**Proteins in neat human urine from a Parkinson's disease and LRRK2 G2019S cohort (Columbia) (1 to 560 of 2243)**

Small volumes of unprocessed urine were collected from adults at a US clinical centre and profiled by data-independent mass spectrometry. Donors were healthy controls, people with idiopathic Parkinson's disease, and carriers of the LRRK2 G2019S mutation with or without the disease. LRRK2 G2019S increases the kinase activity of LRRK2 and is a common genetic cause of familial Parkinson's disease. Urine carries proteins filtered from blood plasma along with proteins shed by the kidney and urinary tract.

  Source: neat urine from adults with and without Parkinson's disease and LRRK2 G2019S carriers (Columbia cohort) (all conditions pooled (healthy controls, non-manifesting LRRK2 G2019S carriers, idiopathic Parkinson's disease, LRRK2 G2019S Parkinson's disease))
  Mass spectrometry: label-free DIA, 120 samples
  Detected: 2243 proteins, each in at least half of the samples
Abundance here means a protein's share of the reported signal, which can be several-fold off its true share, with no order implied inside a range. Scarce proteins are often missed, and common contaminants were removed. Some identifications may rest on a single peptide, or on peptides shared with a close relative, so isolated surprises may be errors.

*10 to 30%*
  ALB – Albumin
  AMBP – Protein AMBP

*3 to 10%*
  PTGDS – Prostaglandin-H2 D-isomerase
  UMOD – Uromodulin

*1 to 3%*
  APOD – Apolipoprotein D
  CD59 – CD59 glycoprotein
  IGHG2 – Immunoglobulin heavy constant gamma 2
  IGLC6 – Immunoglobulin lambda constant 6
  KNG1 – Kininogen-1
  ORM1 – Alpha-1-acid glycoprotein 1
  P0DOX7 – Immunoglobulin kappa light chain

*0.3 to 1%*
  A1BG – Alpha-1B-glycoprotein
  AHSG – Alpha-2-HS-glycoprotein
  AMY2A – Pancreatic alpha-amylase
  AZGP1 – Zinc-alpha-2-glycoprotein
  B2M – Beta-2-microglobulin
  CD44 – CD44 antigen
  DEFB1 – Beta-defensin 1
  F2 – Prothrombin
  GM2A – Ganglioside GM2 activator
  GSN – Gelsolin
  HSPG2 – Basement membrane-specific heparan sulfate proteoglycan core protein
  IGFBP7 – Insulin-like growth factor-binding protein 7
  IGHA1 – Immunoglobulin heavy constant alpha 1
  IGKC – Immunoglobulin kappa constant
  IGKV1D-33/IGKV1-33 – Immunoglobulin kappa variable 1D-33
  IGKV3-15 – Immunoglobulin kappa variable 3-15
  IGKV3-20 – Immunoglobulin kappa variable 3-20
  IGKV4-1 – Immunoglobulin kappa variable 4-1
  IGLC3 – Immunoglobulin lambda constant 3
  IGLL1 – Immunoglobulin lambda-like polypeptide 1
  IGLV3-12 – Immunoglobulin lambda variable 3-12
  ITIH4 – Inter-alpha-trypsin inhibitor heavy chain H4
  LMAN2 – Vesicular integral-membrane protein VIP36
  MASP2 – Mannan-binding lectin serine protease 2
  ORM2 – Alpha-1-acid glycoprotein 2
  P0DOX5 – Immunoglobulin gamma-1 heavy chain
  P0DOX8 – Immunoglobulin lambda-1 light chain
  PGA3 – Pepsin A-3
  PIGR – Polymeric immunoglobulin receptor
  PIK3IP1 – Phosphoinositide-3-kinase-interacting protein 1
  RNASE1 – Ribonuclease pancreatic
  SECTM1 – Secreted and transmembrane protein 1
  SERPINA1 – Alpha-1-antitrypsin
  SPP1 – Osteopontin
  TF – Serotransferrin
  UBB/UBC/RPS27A/… – Polyubiquitin-B
  VASN – Vasorin
  VMO1 – Vitelline membrane outer layer protein 1 homolog
  YIPF3 – Protein YIPF3

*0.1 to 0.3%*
  ACTB/ACTG1 – Actin, cytoplasmic 1
  AGBL3 – Cytosolic carboxypeptidase 3
  AXL – Tyrosine-protein kinase receptor UFO
  C18orf63 – Uncharacterized protein C18orf63
  C1RL – Complement C1r subcomponent-like protein
  CD14 – Monocyte differentiation antigen CD14
  CD248 – Endosialin
  CD300LG – CMRF35-like molecule 9
  CDH1 – Cadherin-1
  CDH13 – Cadherin-13
  CLU – Clusterin
  COL6A1 – Collagen alpha-1(VI) chain
  CST3 – Cystatin-C
  CTSD – Cathepsin D
  DNASE1 – Deoxyribonuclease-1
  EGF – Pro-epidermal growth factor
  FGA – Fibrinogen alpha chain
  FN1 – Fibronectin
  FUBP1 – Far upstream element-binding protein 1
  GC – Vitamin D-binding protein
  HAMP – Hepcidin
  HPX – Hemopexin
  IGHM – Immunoglobulin heavy constant mu
  IGKV2-28/IGKV2D-28 – Immunoglobulin kappa variable 2-28
  IGKV2-29 – Immunoglobulin kappa variable 2-29
  IGKV3-11 – Immunoglobulin kappa variable 3-11
  IGKV3D-20 – Immunoglobulin kappa variable 3D-20
  IL18BP – Interleukin-18-binding protein
  ITPRID2 – Protein ITPRID2
  KLK1 – Kallikrein-1
  LAIR1 – Leukocyte-associated immunoglobulin-like receptor 1
  LGALS3BP – Galectin-3-binding protein
  LRG1 – Leucine-rich alpha-2-glycoprotein
  MXRA8 – Matrix remodeling-associated protein 8
  NNT – NAD(P) transhydrogenase, mitochondrial
  P0DOX2 – Immunoglobulin alpha-2 heavy chain
  PGLYRP1 – Peptidoglycan recognition protein 1
  PROCR – Endothelial protein C receptor
  QPCT – Glutaminyl-peptide cyclotransferase
  RBP4 – Retinol-binding protein 4
  RNASE2 – Non-secretory ribonuclease
  ROBO4 – Roundabout homolog 4
  SERPINA3 – Alpha-1-antichymotrypsin
  SERPINA5 – Plasma serine protease inhibitor
  SH3BGRL3 – SH3 domain-binding glutamic acid-rich-like protein 3
  SHBG – Sex hormone-binding globulin
  SHISA5 – Protein shisa-5
  SHROOM3 – Protein Shroom3
  SLURP2/LYNX1 – Secreted Ly-6/uPAR domain-containing protein 2
  SULF2 – Extracellular sulfatase Sulf-2
  ZGRF1 – 5'-3' DNA helicase ZGRF1
  ZNF790 – Zinc finger protein 790

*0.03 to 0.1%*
  ACP2 – Lysosomal acid phosphatase
  ACP3 – Prostatic acid phosphatase
  ACTG2 – Actin, gamma-enteric smooth muscle
  ACVR1B – Activin receptor type-1B
  AGRN – Agrin
  AGTR1 – Type-1 angiotensin II receptor
  ALDOB – Fructose-bisphosphate aldolase B
  AMY1A – Alpha-amylase 1
  ANGPTL2 – Angiopoietin-related protein 2
  ANPEP – Aminopeptidase N
  APOA2 – Apolipoprotein A-II
  APOH – Beta-2-glycoprotein 1
  APP – Amyloid-beta precursor protein
  ASAH1 – Acid ceramidase
  ATRN – Attractin
  BCAN – Brevican core protein
  BRME1 – Break repair meiotic recombinase recruitment factor 1
  BTN2A1 – Butyrophilin subfamily 2 member A1
  C2CD2L – Phospholipid transfer protein C2CD2L
  CADM4 – Cell adhesion molecule 4
  CD27 – CD27 antigen
  CD300A – CMRF35-like molecule 8
  CD55 – Complement decay-accelerating factor
  CDH11 – Cadherin-11
  CDH2 – Cadherin-2
  CLEC3B – Tetranectin
  COCH – Cochlin
  COL12A1 – Collagen alpha-1(XII) chain
  COL6A2 – Collagen alpha-2(VI) chain
  CP – Ceruloplasmin
  CPN2 – Carboxypeptidase N subunit 2
  CRHBP – Corticotropin-releasing factor-binding protein
  CSF1 – Macrophage colony-stimulating factor 1
  CST6 – Cystatin-M
  CTSB – Cathepsin B
  CTSC – Dipeptidyl peptidase 1
  CUBN – Cubilin
  DEFA3 – Neutrophil defensin 3
  DPEP1 – Dipeptidase 1
  DPT – Dermatopontin
  DSC2 – Desmocollin-2
  EFEMP1 – EGF-containing fibulin-like extracellular matrix protein 1
  ENDOD1 – Endonuclease domain-containing 1 protein
  FAM174A – Membrane protein FAM174A
  FBLN2 – Fibulin-2
  FCGR3A – Low affinity immunoglobulin gamma Fc region receptor III-A
  FGD2 – FYVE, RhoGEF and PH domain-containing protein 2
  FOLR1 – Folate receptor alpha
  GAA – Lysosomal alpha-glucosidase
  GAPDH – Glyceraldehyde-3-phosphate dehydrogenase
  GGT1 – Glutathione hydrolase 1 proenzyme
  GLB1 – Beta-galactosidase
  GOLM1 – Golgi membrane protein 1
  GUCA2A – Guanylin
  HAVCR2 – Hepatitis A virus cellular receptor 2
  HBA1 – Hemoglobin subunit alpha
  HBB – Hemoglobin subunit beta
  HP – Haptoglobin
  IGF2 – Insulin-like growth factor 2
  IGHG4 – Immunoglobulin heavy constant gamma 4
  IGHV1-69 – Immunoglobulin heavy variable 1-69
  IGHV3-30/IGHV3-30-5 – Immunoglobulin heavy variable 3-30
  IGHV3-7 – Immunoglobulin heavy variable 3-7
  IGHV3-73 – Immunoglobulin heavy variable 3-73
  IGHV3-74 – Immunoglobulin heavy variable 3-74
  IGKV1-8 – Immunoglobulin kappa variable 1-8
  IGKV2-30 – Immunoglobulin kappa variable 2-30
  IGKV3D-15 – Immunoglobulin kappa variable 3D-15
  IGLV1-40 – Immunoglobulin lambda variable 1-40
  IGLV1-47 – Immunoglobulin lambda variable 1-47
  IGLV1-51 – Immunoglobulin lambda variable 1-51
  IGLV3-10 – Immunoglobulin lambda variable 3-10
  IGLV3-9 – Immunoglobulin lambda variable 3-9
  IGLV8-61 – Immunoglobulin lambda variable 8-61
  IGSF8 – Immunoglobulin superfamily member 8
  INAFM2 – Putative transmembrane protein INAFM2
  JCHAIN – Immunoglobulin J chain
  KIR2DL1 – Killer cell immunoglobulin-like receptor 2DL1
  LAMP1 – Lysosome-associated membrane glycoprotein 1
  LAMP2 – Lysosome-associated membrane glycoprotein 2
  LDHB – L-lactate dehydrogenase B chain
  LRP2 – Low-density lipoprotein receptor-related protein 2
  LYVE1 – Lymphatic vessel endothelial hyaluronic acid receptor 1
  MADCAM1 – Mucosal addressin cell adhesion molecule 1
  MARVELD2 – MARVEL domain-containing protein 2
  MMP16 – Matrix metalloproteinase-16
  MTOR – Serine/threonine-protein kinase mTOR
  NAGLU – Alpha-N-acetylglucosaminidase
  NECTIN2 – Nectin-2
  NEGR1 – Neuronal growth regulator 1
  NID1 – Nidogen-1
  NPC2 – NPC intracellular cholesterol transporter 2
  NUTF2 – Nuclear transport factor 2
  OSCAR – Osteoclast-associated immunoglobulin-like receptor
  PCDHGA2 – Protocadherin gamma-A2
  PCOLCE – Procollagen C-endopeptidase enhancer 1
  PEBP1 – Phosphatidylethanolamine-binding protein 1
  PGLS – 6-phosphogluconolactonase
  PGLYRP2 – N-acetylmuramoyl-L-alanine amidase
  PHF6 – PHD finger protein 6
  PI16 – Peptidase inhibitor 16
  PLAU – Urokinase-type plasminogen activator
  PNPLA8 – Calcium-independent phospholipase A2-gamma
  PRNP – Major prion protein
  PROZ – Vitamin K-dependent protein Z
  PRSS8 – Prostasin
  PVR – Poliovirus receptor
  QSOX1 – Sulfhydryl oxidase 1
  RAB11FIP1 – Rab11 family-interacting protein 1
  S100A6 – Protein S100-A6
  SCGB1A1 – Uteroglobin
  SDCBP – Syntenin-1
  SERPING1 – Plasma protease C1 inhibitor
  SIPA1L1 – Signal-induced proliferation-associated 1-like protein 1
  SIRPA – Tyrosine-protein phosphatase non-receptor type substrate 1
  SIRPB1 – Signal-regulatory protein beta-1
  SOD3 – Extracellular superoxide dismutase [Cu-Zn]
  SPINK1 – Serine protease inhibitor Kazal-type 1
  TEC – Tyrosine-protein kinase Tec
  TFF2 – Trefoil factor 2
  THY1 – Thy-1 membrane glycoprotein
  TMEM198 – Transmembrane protein 198
  TPP1 – Tripeptidyl-peptidase 1
  TTR – Transthyretin
  TWSG1 – Twisted gastrulation protein homolog 1
  VCAM1 – Vascular cell adhesion protein 1
  VTN – Vitronectin
  WFDC2 – WAP four-disulfide core domain protein 2
  WNK1 – Serine/threonine-protein kinase WNK1

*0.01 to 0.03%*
  A2M – Alpha-2-macroglobulin
  ABHD14B – Putative protein-lysine deacylase ABHD14B
  ACAN – Aggrecan core protein
  ACTBL2 – Beta-actin-like protein 2
  ACY1 – Aminoacylase-1
  ADAMTSL4 – ADAMTS-like protein 4
  AFM – Afamin
  AGT – Angiotensinogen
  AMY2B – Alpha-amylase 2B
  ANTXR1 – Anthrax toxin receptor 1
  APOA1 – Apolipoprotein A-I
  APOA4 – Apolipoprotein A-IV
  APOC3 – Apolipoprotein C-III
  APOE – Apolipoprotein E
  APOM – Apolipoprotein M
  AQP2 – Aquaporin-2
  ARSA – Arylsulfatase A
  ASS1 – Argininosuccinate synthase
  ATP6V1B2 – V-type proton ATPase subunit B, brain isoform
  B4GAT1 – Beta-1,4-glucuronyltransferase 1
  BCAM – Basal cell adhesion molecule
  BHMT – Betaine--homocysteine S-methyltransferase 1
  BHMT2 – S-methylmethionine--homocysteine S-methyltransferase BHMT2
  BNC2 – Zinc finger protein basonuclin-2
  BSG – Basigin
  BTD – Biotinidase
  C1QA – Complement C1q subcomponent subunit A
  C3 – Complement C3
  C4A – Complement C4-A
  C4B – Complement C4-B
  C6 – Complement component C6
  C7 – Complement component C7
  CA1 – Carbonic anhydrase 1
  CA2 – Carbonic anhydrase 2
  CADM1 – Cell adhesion molecule 1
  CALM1/CALM2/CALM3 – Calmodulin-1
  CCN2 – CCN family member 2
  CCN3 – CCN family member 3
  CCN5 – CCN family member 5
  CD276 – CD276 antigen
  CD58 – Lymphocyte function-associated antigen 3
  CD5L – CD5 antigen-like
  CD7 – T-cell antigen CD7
  CD74 – HLA class II histocompatibility antigen gamma chain
  CD84 – SLAM family member 5
  CD99 – CD99 antigen
  CDH6 – Cadherin-6
  CEACAM8 – Cell adhesion molecule CEACAM8
  CEL – Bile salt-activated lipase
  CFB – Complement factor B
  CFD – Complement factor D
  CFHR1 – Complement factor H-related protein 1
  CFI – Complement factor I
  CHD1/CHD2/CHD9/… – Chromodomain-helicase-DNA-binding protein 1
  CHMP1B – Charged multivesicular body protein 1b
  CHODL – Chondrolectin
  CILP – Cartilage intermediate layer protein 1
  CLEC14A – C-type lectin domain family 14 member A
  CLEC4G – C-type lectin domain family 4 member G
  CLMP – CXADR-like membrane protein
  CNDP2 – Cytosolic non-specific dipeptidase
  CNTFR – Ciliary neurotrophic factor receptor subunit alpha
  CNTN1 – Contactin-1
  COL15A1 – Collagen alpha-1(XV) chain
  COL18A1 – Collagen alpha-1(XVIII) chain
  COL1A1 – Collagen alpha-1(I) chain
  COL3A1 – Collagen alpha-1(III) chain
  COL4A2 – Collagen alpha-2(IV) chain
  COL5A2 – Collagen alpha-2(V) chain
  COL6A3 – Collagen alpha-3(VI) chain
  COLEC12 – Collectin-12
  COTL1 – Coactosin-like protein
  CPE – Carboxypeptidase E
  CPM – Carboxypeptidase M
  CPQ – Carboxypeptidase Q
  CPVL – Probable serine carboxypeptidase CPVL
  CSPG4 – Chondroitin sulfate proteoglycan 4
  CSTB – Cystatin-B
  CTBS – Di-N-acetylchitobiase
  CTSA – Lysosomal protective protein
  CTSH – Pro-cathepsin H
  CTSZ – Cathepsin Z
  CXCL12 – Stromal cell-derived factor 1
  DDAH2 – Putative hydrolase DDAH2
  DDR1 – Epithelial discoidin domain-containing receptor 1
  DHX9 – ATP-dependent RNA helicase A
  DLK1 – Protein delta homolog 1
  DLST – Dihydrolipoyllysine-residue succinyltransferase component of 2-oxoglutarate dehydrogenase complex, mitochondrial
  DNAH7 – Dynein axonemal heavy chain 7
  DNASE2 – Deoxyribonuclease-2-alpha
  DPP4 – Dipeptidyl peptidase 4
  DPP7 – Dipeptidyl peptidase 2
  EDNRB – Endothelin receptor type B
  EEF1A1 – Elongation factor 1-alpha 1
  EFNA1 – Ephrin-A1
  EFNB1 – Ephrin-B1
  ENO1 – Alpha-enolase
  ENPEP – Glutamyl aminopeptidase
  EPHB4 – Ephrin type-B receptor 4
  EZR – Ezrin
  F11R – Junctional adhesion molecule A
  FABP1 – Fatty acid-binding protein, liver
  FABP3 – Fatty acid-binding protein, heart
  FABP5 – Fatty acid-binding protein 5
  FAHD1 – Oxaloacetate tautomerase FAHD1, mitochondrial
  FAM3C – Protein FAM3C
  FBLN1 – Fibulin-1
  FBLN5 – Fibulin-5
  FBLN7 – Fibulin-7
  FBN1 – Fibrillin-1
  FBP1 – Fructose-1,6-bisphosphatase 1
  FBP2 – Fructose-1,6-bisphosphatase isozyme 2
  FLNA – Filamin-A
  FLNB – Filamin-B
  FXYD2 – Sodium/potassium-transporting ATPase subunit gamma
  FZD4 – Frizzled-4
  FZD7/FZD2 – Frizzled-7
  GALNS – N-acetylgalactosamine-6-sulfatase
  GCHFR – GTP cyclohydrolase 1 feedback regulatory protein
  GGH – Gamma-glutamyl hydrolase
  GLRX – Glutaredoxin-1
  GNB2 – Guanine nucleotide-binding protein G(I)/G(S)/G(T) subunit beta-2
  GNS – N-acetylglucosamine-6-sulfatase
  GP6 – Platelet glycoprotein VI
  GPRC5B – G-protein coupled receptor family C group 5 member B
  GPRC5C – G-protein coupled receptor family C group 5 member C
  GPX3 – Glutathione peroxidase 3
  GRN – Progranulin
  GSTA1 – Glutathione S-transferase A1
  GSTA2 – Glutathione S-transferase A2
  GSTP1 – Glutathione S-transferase P
  GTF2IRD2 – General transcription factor II-I repeat domain-containing protein 2A
  H2AC4/H2AC11/H2AC7/… – Histone H2A type 1-B/E
  HEG1 – Protein HEG homolog 1
  HEXB – Beta-hexosaminidase subunit beta
  HMCN1 – Hemicentin-1
  HRC – Sarcoplasmic reticulum histidine-rich calcium-binding protein
  HSPA1A/HSPA1B – Heat shock 70 kDa protein 1A
  HSPA8 – Heat shock cognate 71 kDa protein
  HSPB1 – Heat shock protein beta-1
  ICAM2 – Intercellular adhesion molecule 2
  ICOSLG – ICOS ligand
  IFI30 – Gamma-interferon-inducible lysosomal thiol reductase
  IGFBP2 – Insulin-like growth factor-binding protein 2
  IGFLR1 – IGF-like family receptor 1
  IGHG3 – Immunoglobulin heavy constant gamma 3
  IGHV1-18 – Immunoglobulin heavy variable 1-18
  IGHV3-43D – Immunoglobulin heavy variable 3-43D
  IGHV4-61/IGHV4-39/IGHV4-59/… – Immunoglobulin heavy variable 4-61
  IGHV6-1 – Immunoglobulin heavy variable 6-1
  IGKJ1 – Immunoglobulin kappa joining 1
  IGKV1-16 – Immunoglobulin kappa variable 1-16
  IGKV1-39/IGKV1D-39 – Immunoglobulin kappa variable 1-39
  IGKV1-5 – Immunoglobulin kappa variable 1-5
  IGKV1-6 – Immunoglobulin kappa variable 1-6
  IGKV2D-29 – Immunoglobulin kappa variable 2D-29
  IGLC7 – Immunoglobulin lambda constant 7
  IGLV1-44 – Immunoglobulin lambda variable 1-44
  IGLV2-14 – Immunoglobulin lambda variable 2-14
  IGLV2-18 – Immunoglobulin lambda variable 2-18
  IGLV2-8 – Immunoglobulin lambda variable 2-8
  IGLV3-19 – Immunoglobulin lambda variable 3-19
  IGLV3-21 – Immunoglobulin lambda variable 3-21
  IGLV3-25 – Immunoglobulin lambda variable 3-25
  IGLV4-69 – Immunoglobulin lambda variable 4-69
  IGLV5-45 – Immunoglobulin lambda variable 5-45
  IGLV7-43 – Immunoglobulin lambda variable 7-43
  ISLR – Immunoglobulin superfamily containing leucine-rich repeat protein
  IST1 – IST1 homolog
  KIRREL1 – Kin of IRRE-like protein 1
  KLK3 – Prostate-specific antigen
  LCAT – Phosphatidylcholine-sterol acyltransferase
  LCN2 – Neutrophil gelatinase-associated lipocalin
  LDHA – L-lactate dehydrogenase A chain
  LGALS3 – Galectin-3
  LGALS9 – Galectin-9
  LOX – Protein-lysine 6-oxidase
  LPA – Apolipoprotein(a)
  LRP10 – Low-density lipoprotein receptor-related protein 10
  LRRTM2 – Leucine-rich repeat transmembrane neuronal protein 2
  LTBP4 – Latent-transforming growth factor beta-binding protein 4
  LTF – Lactotransferrin
  LUM – Lumican
  LYPD2 – Ly6/PLAUR domain-containing protein 2
  LYPLA2 – Acyl-protein thioesterase 2
  MAMLD1 – Mastermind-like domain-containing protein 1
  MAN1A1 – Mannosyl-oligosaccharide 1,2-alpha-mannosidase IA
  MCAM – Cell surface glycoprotein MUC18
  MDH1 – Malate dehydrogenase, cytoplasmic
  MELTF – Melanotransferrin
  MIEN1 – Migration and invasion enhancer 1
  MIF – Macrophage migration inhibitory factor
  MME – Neprilysin
  MMRN1 – Multimerin-1
  MMRN2 – Multimerin-2
  MOCS2 – Molybdopterin synthase sulfur carrier subunit
  MUC1 – Mucin-1
  MUCL1 – Mucin-like protein 1
  MVB12B – Multivesicular body subunit 12B
  NAPSA – Napsin-A
  NBL1 – Neuroblastoma suppressor of tumorigenicity 1
  NCAM1 – Neural cell adhesion molecule 1
  NCMAP – Noncompact myelin-associated protein
  NECTIN1 – Nectin-1
  NECTIN4 – Nectin-4
  NEU1 – Sialidase-1
  NSFL1C – NSFL1 cofactor p47
  NTM – Neurotrimin
  NUCB1 – Nucleobindin-1
  NUCKS1 – Nuclear ubiquitous casein and cyclin-dependent kinase substrate 1
  OLFM4 – Olfactomedin-4
  OPCML – Opioid-binding protein/cell adhesion molecule
  OPLAH – 5-oxoprolinase
  PAK2 – Serine/threonine-protein kinase PAK 2
  PAPPA2 – Pappalysin-2
  PCDH1 – Protocadherin-1
  PDCD1LG2 – Programmed cell death 1 ligand 2
  PDGFRB – Platelet-derived growth factor receptor beta
  PEBP4 – Phosphatidylethanolamine-binding protein 4
  PGK1 – Phosphoglycerate kinase 1
  PI15 – Peptidase inhibitor 15
  PIAS4 – E3 SUMO-protein ligase PIAS4
  PKM – Pyruvate kinase PKM
  PLAT – Tissue-type plasminogen activator
  PLG – Plasminogen
  PODXL – Podocalyxin
  PPIA – Peptidyl-prolyl cis-trans isomerase A
  PPIB – Peptidyl-prolyl cis-trans isomerase B
  PRCP – Lysosomal Pro-X carboxypeptidase
  PRDX1 – Peroxiredoxin-1
  PRDX2 – Peroxiredoxin-2
  PRG2 – Bone marrow proteoglycan
  PSAP – Prosaposin
  PSCA – Prostate stem cell antigen
  PTPRG – Receptor-type tyrosine-protein phosphatase gamma
  RDX – Radixin
  REG1A – Lithostathine-1-alpha
  RELT – Tumor necrosis factor receptor superfamily member 19L
  RETN – Resistin
  RNASET2 – Ribonuclease T2
  ROR1 – Inactive tyrosine-protein kinase transmembrane receptor ROR1
  ROR2 – Tyrosine-protein kinase transmembrane receptor ROR2
  RPL11 – Large ribosomal subunit protein uL5
  RTN4 – Reticulon-4
  RTN4RL2 – Reticulon-4 receptor-like 2
  S100A11 – Protein S100-A11
  S100A8 – Protein S100-A8
  S100A9 – Protein S100-A9
  S100P – Protein S100-P
  SDC4 – Syndecan-4
  SERPINA6 – Corticosteroid-binding globulin
  SERPINA7 – Thyroxine-binding globulin
  SERPINB8 – Serpin B8
  SERPINC1 – Antithrombin-III
  SERPINF2 – Alpha-2-antiplasmin
  SIAE – Sialate O-acetylesterase
  SLC12A1 – Solute carrier family 12 member 1
  SLURP1 – Secreted Ly-6/uPAR-related protein 1
  SMR3B – Submaxillary gland androgen-regulated protein 3B
  SPARCL1 – SPARC-like protein 1
  SPINT2 – Kunitz-type protease inhibitor 2
  SUSD2 – Sushi domain-containing protein 2
  SYNPO2 – Synaptopodin-2
  TICAM2/TMED7 – TIR domain-containing adapter molecule 2
  TNC – Tenascin
  TNFRSF1A – Tumor necrosis factor receptor superfamily member 1A
  TNXB – Tenascin-X
  TPI1 – Triosephosphate isomerase
  TRPM6 – Transient receptor potential cation channel subfamily M member 6
  TXN – Thioredoxin
  VGF – Neurosecretory protein VGF
  VSIG4 – V-set and immunoglobulin domain-containing protein 4
  VTCN1 – V-set domain-containing T-cell activation inhibitor 1
  YWHAB – 14-3-3 protein beta/alpha
  ZG16B – Pancreatic adenocarcinoma up-regulated factor

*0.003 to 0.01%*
  ABCC2 – ATP-binding cassette sub-family C member 2
  ALDOA – Fructose-bisphosphate aldolase A
  AOC1 – Diamine oxidase [copper-containing]
  APOC2 – Apolipoprotein C-II
  AQP1 – Aquaporin-1
  ART3 – Ecto-ADP-ribosyltransferase 3
  CD300C – CMRF35-like molecule 6
  CHL1 – Neural cell adhesion molecule L1-like protein
  CILP2 – Cartilage intermediate layer protein 2
  COL5A3 – Collagen alpha-3(V) chain
  COMP – Cartilage oligomeric matrix protein
  CREG1 – Protein CREG1
  CTSL – Procathepsin L
  DAG1 – Dystroglycan 1
  DMKN – Dermokine
  EFCAB14 – EF-hand calcium-binding domain-containing protein 14
  EIF6 – Eukaryotic translation initiation factor 6
  FCN2 – Ficolin-2
  FGB – Fibrinogen beta chain
  FGFR2 – Fibroblast growth factor receptor 2
  FGG – Fibrinogen gamma chain
  FLNC – Filamin-C
  FUCA1 – Tissue alpha-L-fucosidase
  GPR180 – Integral membrane protein GPR180
  GSTM2 – Glutathione S-transferase Mu 2
  HEXA – Beta-hexosaminidase subunit alpha
  HSPA9 – Stress-70 protein, mitochondrial
  IGFBP3 – Insulin-like growth factor-binding protein 3
  IGKV2-24 – Immunoglobulin kappa variable 2-24
  IGLV3-1 – Immunoglobulin lambda variable 3-1
  KCNQ2 – Potassium voltage-gated channel subfamily KQT member 2
  KDM4C – Lysine-specific demethylase 4C
  LAYN – Layilin
  LFNG – Beta-1,3-N-acetylglucosaminyltransferase lunatic fringe
  LTBP2 – Latent-transforming growth factor beta-binding protein 2
  MGAM – Maltase-glucoamylase
  NEO1 – Neogenin
  NHERF1 – Na(+)/H(+) exchange regulatory cofactor NHE-RF1
  NUMA1 – Nuclear mitotic apparatus protein 1
  PCDHGC3 – Protocadherin gamma-C3
  PECAM1 – Platelet endothelial cell adhesion molecule
  PLBD2 – Putative phospholipase B-like 2
  PLD3 – 5'-3' exonuclease PLD3
  POTEJ – POTE ankyrin domain family member J
  PRR4 – Proline-rich protein 4
  RAC1 – Ras-related C3 botulinum toxin substrate 1
  S100A2 – Protein S100-A2
  SDC1 – Syndecan-1
  SLC2A5 – Solute carrier family 2, facilitated glucose transporter member 5
  SOD1 – Superoxide dismutase [Cu-Zn]
  SPINT1 – Kunitz-type protease inhibitor 1
  THBD – Thrombomodulin
  TTN – Titin
  VPS4B – Vacuolar protein sorting-associated protein 4B

The most abundant proteins are largely plasma-derived: AMBP, albumin, immunoglobulin chains, orosomucoid, kininogen and transferrin. Uromodulin, the main protein secreted by the kidney's thick ascending limb, ranks near the top, alongside prostaglandin D synthase and apolipoprotein D. Because sex-specific tissues such as prostate and vagina contribute proteins to urine, part of the variation between donors reflects sex.